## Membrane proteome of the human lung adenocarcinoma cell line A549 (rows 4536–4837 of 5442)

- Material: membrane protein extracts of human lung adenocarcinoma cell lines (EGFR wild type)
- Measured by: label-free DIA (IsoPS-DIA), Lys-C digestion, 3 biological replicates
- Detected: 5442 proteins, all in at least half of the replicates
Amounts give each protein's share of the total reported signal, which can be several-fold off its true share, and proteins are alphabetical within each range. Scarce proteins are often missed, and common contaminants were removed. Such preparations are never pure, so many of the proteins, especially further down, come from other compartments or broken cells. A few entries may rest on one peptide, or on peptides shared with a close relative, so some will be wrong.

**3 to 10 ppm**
ABCC6: annotated in: basal cell membrane and basolateral cell membrane; ABHD4; ADIPOR2: annotated in: cell membrane; ADSS1: annotated in: cytoplasm; AFG2B: annotated in: cytoplasm and cytoskeleton; AGAP3: annotated in: cytoplasm; AGO3/AGO4/AGO2/…: annotated in: cytoplasm and p-body; AHR: annotated in: cytoplasm and nucleus; ALS2; ANAPC5: annotated in: nucleus and cytoplasm; ANO1: annotated in: apical cell membrane and presynapse; ANO5: annotated in: endoplasmic reticulum and cell membrane; ANTXR2: annotated in: cell membrane and endoplasmic reticulum; AP1AR: annotated in: Golgi and late endosome; APBB2: annotated in: endoplasmic reticulum and Golgi; ARFGEF1: annotated in: cytoplasm and perinuclear region; ARHGAP17: annotated in: membrane and cytoplasm; ARHGAP26: annotated in: endosome membrane and cytoplasm.
ARHGAP5: annotated in: cytoplasm and cell membrane; ARHGEF17; ARL4C: annotated in: cell projection and filopodium; ARMH3: annotated in: Golgi and cytoplasm; ATP6V1F: annotated in: cytoplasmic vesicle and secretory vesicle; ATP6V1G1: annotated in: apical cell membrane; ATRX: annotated in: nucleus and chromosome; B3GALT5: annotated in: Golgi; B3GNT7: annotated in: Golgi; BACE1: annotated in: cell membrane and Golgi; BECN1: annotated in: cytoplasm and Golgi; BIRC6: annotated in: Golgi and endosome; BOP1: annotated in: nucleus and nucleolus; BUD31: annotated in: nucleus; BYSL: annotated in: cytoplasm and nucleus; C1orf21; CAMK2B/CAMK2G: annotated in: cytoplasm and cytoskeleton; CCDC88A: annotated in: cell membrane and cytoplasm.
CD82: annotated in: cell membrane and cytoplasmic vesicle; CDK12: annotated in: nucleus; CDK16: annotated in: cytoplasm and cytoplasmic vesicle; CDV3: annotated in: cytoplasm; CEP89: annotated in: cytoplasm and cytosol; CFD: annotated in: secreted; CHD2: annotated in: nucleus; CHST10: annotated in: Golgi; CHTOP: annotated in: nucleus and nucleolus; CLDN23: annotated in: cell junction and tight junction; CMBL: annotated in: cytoplasm and cytosol; COMMD8: annotated in: cytoplasm and nucleus; CRELD2: annotated in: endoplasmic reticulum; CRNKL1: annotated in: nucleus; CSF2RA: annotated in: cell membrane and secreted; CTSH: annotated in: lysosome; CYP3A5: annotated in: endoplasmic reticulum and microsome membrane; CYP7B1: annotated in: endoplasmic reticulum and microsome membrane.
D2HGDH: annotated in: mitochondrion; DCTN2: annotated in: cytoplasm and cytoskeleton; DDX49: annotated in: nucleus and nucleolus; DDX55: annotated in: nucleus and nucleoplasm; DHRS9: annotated in: microsome membrane and endoplasmic reticulum; DHTKD1: annotated in: mitochondrion; DISP1: annotated in: membrane; DNAJB2: annotated in: cytoplasm and nucleus; DOCK1: annotated in: cytoplasm and membrane; DTNB: annotated in: cytoplasm and postsynaptic density; DYNC2H1: annotated in: cytoplasm and cytoskeleton; EFL1; EIF2B2: annotated in: cytoplasm and cytosol; EIF4G3; EMC9: annotated in: endoplasmic reticulum; EML1: annotated in: cytoplasm and perinuclear region; ENOPH1: annotated in: cytoplasm and nucleus; EPB41L4A: annotated in: cytoplasm and cytoskeleton.
EPG5: annotated in: cytoplasm and perinuclear region; EPHA7: annotated in: cell membrane; EPS8L2: annotated in: cytoplasm and cell projection; ERCC4: annotated in: nucleus and chromosome; ERI3; EXOSC1: annotated in: nucleus and nucleolus; EXOSC9: annotated in: cytoplasm and nucleus; FAM114A2; FAP: annotated in: cell surface and cell membrane; FBXO11: annotated in: nucleus and chromosome; FMO4: annotated in: microsome membrane and endoplasmic reticulum; FN3KRP; GABPA: annotated in: nucleus; GASK1B: annotated in: Golgi; GFUS; GMCL1: annotated in: nucleus; GORASP2: annotated in: Golgi and endoplasmic reticulum; GPRIN1: annotated in: cell membrane and cell projection.
GSTM3: annotated in: cytoplasm; GTF3C2: annotated in: nucleus; GTPBP2; GYG2: annotated in: cytoplasm and nucleus; GYS1; HEATR5B: annotated in: cytoplasm and perinuclear region; HMGB2: annotated in: nucleus and chromosome; HOOK3: annotated in: cytoplasm and cytoskeleton; HPS3: annotated in: cytoplasm and cytosol; HSPBP1; HTRA2: annotated in: mitochondrion and endoplasmic reticulum; HVCN1: annotated in: cell membrane and apical cell membrane; HYCC1: annotated in: cytoplasm and cytosol; IGF2BP2: annotated in: nucleus and cytoplasm; IGSF1: annotated in: membrane and secreted; INPP5K: annotated in: endoplasmic reticulum and cytoplasm; IREB2: annotated in: cytoplasm; ITGB2: annotated in: cell membrane and membrane raft.
KALRN: annotated in: cytoplasm and cytoskeleton; KIAA0319: annotated in: cell membrane and early endosome membrane; KIF16B: annotated in: cytoplasm and cytoskeleton; KIF21A: annotated in: cytoplasm and cytoskeleton; KIF3B: annotated in: cytoplasm and cytoskeleton; KRI1; LAMB3: annotated in: secreted and extracellular space; LIFR: annotated in: cell membrane and secreted; LIG3: annotated in: mitochondrion and nucleus; LIN7A: annotated in: cell membrane and basolateral cell membrane; LMO7; LRIG3: annotated in: cell membrane and cytoplasmic vesicle membrane; LRP4: annotated in: cell membrane; LRRFIP2; LRSAM1: annotated in: cytoplasm; LSM4: annotated in: nucleus; LUC7L3: annotated in: nucleus; LYAR: annotated in: nucleus and nucleolus.
MAD1L1: annotated in: nucleus and chromosome; MAD2L1: annotated in: nucleus and chromosome; MAGI1: annotated in: cell junction and tight junction; MAP2K4: annotated in: cytoplasm and nucleus; MAP3K20: annotated in: cytoplasm and nucleus; MAPK13; MAPK9: annotated in: cytoplasm and nucleus; MCTP1: annotated in: cytoplasmic vesicle and secretory vesicle; MED12: annotated in: nucleus; MED20: annotated in: nucleus; MFSD4B: annotated in: apical cell membrane; MIGA2: annotated in: mitochondrion; MLH1: annotated in: nucleus and chromosome; MON1B; MOSPD3: annotated in: membrane; MTERF4: annotated in: mitochondrion; MTG2: annotated in: mitochondrion; MTMR7/MTMR6: annotated in: cytoplasm and endomembrane system.
MYCBP: annotated in: cytoplasm and nucleus; NCAM2: annotated in: cell membrane; NCAPD3: annotated in: nucleus; NCR3LG1: annotated in: cell membrane; NEK7: annotated in: nucleus and cytoplasm; NELFCD: annotated in: nucleus; NEMF: annotated in: cytoplasm and cytosol; NEPRO: annotated in: nucleus and nucleolus; NES; NHLRC2: annotated in: cytoplasm and cytosol; NHSL3; NIBAN2: annotated in: cytoplasm and cytosol; NMD3: annotated in: cytoplasm and nucleus; NOL10: annotated in: nucleus and nucleolus; NOL11: annotated in: nucleus and nucleolus; NOTCH1: annotated in: cell membrane and late endosome membrane; NRM: annotated in: nucleus; NTHL1: annotated in: nucleus and mitochondrion.
NVL: annotated in: nucleus and nucleoplasm; NXN: annotated in: cytoplasm and cytosol; OGFRL1; OSBPL11: annotated in: late endosome membrane and Golgi; P4HTM: annotated in: endoplasmic reticulum; PAFAH1B3: annotated in: cytoplasm; PALM2AKAP2: annotated in: apical cell membrane; PALM3: annotated in: cytoplasm and cell membrane; PANK4: annotated in: cytoplasm; PCDHB2: annotated in: cell membrane; PCSK9: annotated in: cytoplasm and secreted; PCYOX1L: annotated in: secreted; PDCL3: annotated in: cytoplasm and perinuclear region; PDP1: annotated in: mitochondrion; PEDS1: annotated in: endoplasmic reticulum; PEX11A: annotated in: peroxisome; PEX19: annotated in: cytoplasm and peroxisome; PFDN1.
PFKFB2; PGM3; PHPT1: annotated in: cytoplasm; PISD: annotated in: mitochondrion and cytoplasm; PITPNA: annotated in: cytoplasm and nucleus; PLA2G4C: annotated in: cell membrane and endoplasmic reticulum; PPM1L: annotated in: membrane; PPP1R21: annotated in: early endosome; PPP1R7: annotated in: nucleus; PRKCQ: annotated in: cytoplasm and cell membrane; PRPF38B: annotated in: nucleus; PRRT1B: annotated in: membrane; PSD3: annotated in: cell membrane and cell projection; PTMS; PTP4A3: annotated in: cell membrane and early endosome; PTPA: annotated in: cytoplasm and nucleus; PTPN13: annotated in: cytoplasm and cytoskeleton; PTPN3: annotated in: cell membrane and cytoplasm.
PTRHD1; RABIF; RALBP1: annotated in: cell membrane and cytoplasm; RALGAPB; RANBP3: annotated in: cytoplasm and nucleus; RASA2: annotated in: cytoplasm and perinuclear region; RASA3: annotated in: cell membrane; RBM34: annotated in: nucleus and nucleolus; RBM47: annotated in: nucleus and cytoplasm; RCOR1: annotated in: nucleus; RELCH: annotated in: recycling endosome and Golgi; REXO4: annotated in: nucleus and nucleolus; RGPD8/RGPD5; RHBDD3: annotated in: membrane; RHOBTB3: annotated in: Golgi; RIC8A: annotated in: cytoplasm and cell cortex; RIOX2: annotated in: nucleus and nucleolus; ROR2: annotated in: cell membrane.
RPS6KA1: annotated in: nucleus and cytoplasm; RRN3: annotated in: nucleus and nucleolus; RTCA: annotated in: nucleus and nucleoplasm; RUFY2: annotated in: nucleus; RUNDC1; SASS6: annotated in: cytoplasm and cytoskeleton; SEC14L1: annotated in: cytoplasm and Golgi; SEH1L: annotated in: chromosome and centromere; SEMA4G: annotated in: cell membrane; SERINC5: annotated in: cell membrane and cytoplasm; SERPINB6: annotated in: cytoplasm; SF3B4: annotated in: nucleus; SH3KBP1: annotated in: cytoplasm and cytoskeleton; SHANK2: annotated in: apical cell membrane and cytoplasm; SLC14A1: annotated in: cell membrane and basolateral cell membrane; SLC41A2: annotated in: cell membrane; SLC43A1: annotated in: cell membrane and apical cell membrane; SLC47A1: annotated in: cell membrane and apical cell membrane.
SLC6A15: annotated in: membrane; SMG8; SMN1: annotated in: nucleus and gem; SNAP47: annotated in: endomembrane system and cytoplasm; SNW1: annotated in: nucleus; SNX7: annotated in: early endosome membrane; SPATS2: annotated in: cytoplasm; SPG21: annotated in: cytoplasm and cytosol; SPRY1: annotated in: cytoplasm and membrane; SRP19: annotated in: cytoplasm and nucleus; SRSF4: annotated in: nucleus; STAM: annotated in: cytoplasm and early endosome membrane; STAT6: annotated in: cytoplasm and nucleus; STK38: annotated in: nucleus and cytoplasm; STRADB: annotated in: nucleus and cytoplasm; STRN: annotated in: cytoplasm and membrane; TADA1: annotated in: nucleus; TAF1/TAF1L: annotated in: nucleus.
TANC1: annotated in: postsynaptic density; TBC1D8B: annotated in: cytoplasm and cytosol; TDRD7: annotated in: cytoplasm; TGFB1: annotated in: secreted and extracellular space; THSD1: annotated in: endosome membrane and cell junction; TMEM14A: annotated in: mitochondrion and endoplasmic reticulum; TMEM185A: annotated in: cell projection and dendrite; TMEM201: annotated in: nucleus and cytoplasm; TMEM233: annotated in: cell membrane; TMUB1: annotated in: membrane and postsynaptic cell membrane; TNFRSF21: annotated in: cell membrane; TOMM34: annotated in: cytoplasm and mitochondrion; TPD52L2; TRAPPC1: annotated in: Golgi and endoplasmic reticulum; TRAPPC6B: annotated in: Golgi and endoplasmic reticulum; TRIM24: annotated in: nucleus and cytoplasm; TRIM26: annotated in: cytoplasm and nucleus; TRIM65: annotated in: cytoplasm.
TRIQK: annotated in: endoplasmic reticulum; TSPAN33: annotated in: cell membrane and cell junction; TSPAN8: annotated in: cell membrane; TTI2; UBASH3A: annotated in: cytoplasm and nucleus; UBE2Z: annotated in: cytoplasm and nucleus; UFC1; UPF2: annotated in: cytoplasm and perinuclear region; UPK3BL1/UPK3BL2: annotated in: membrane; UQCC4: annotated in: mitochondrion; USP15: annotated in: cytoplasm and nucleus; USP34; UTP14A: annotated in: nucleus and nucleolus; UTP15: annotated in: nucleus and nucleolus; VEZF1: annotated in: nucleus; VPS50: annotated in: recycling endosome and membrane; WASF2: annotated in: cytoplasm and cytoskeleton; WDR45B: annotated in: preautophagosomal structure and lysosome.
WDR46: annotated in: nucleus and nucleolus; WDR48: annotated in: nucleus and cytoplasm; WDR5: annotated in: nucleus; WWP2: annotated in: nucleus; XPC: annotated in: nucleus and chromosome; YTHDC1: annotated in: nucleus; YTHDC2: annotated in: cytoplasm and perinuclear region; YTHDF1: annotated in: cytoplasm and p-body; ZBTB8OS; ZC3H15: annotated in: cytoplasm and nucleus; ZFYVE16: annotated in: cytoplasm and early endosome membrane; ZMYND8: annotated in: nucleus and chromosome; ZNF207: annotated in: nucleus and chromosome; ZZEF1.